Title: Oxidoreductase (NCU08044) in Neurospora crassa

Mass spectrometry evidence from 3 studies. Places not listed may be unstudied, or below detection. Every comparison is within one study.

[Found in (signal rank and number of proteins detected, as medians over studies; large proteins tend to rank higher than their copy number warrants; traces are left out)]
- cultured cells  #670 of 3200 (2 studies, 670 to 680)
- mycelium  #740 of 3600 (1 study)
- conidia  #960 of 3600 (1 study)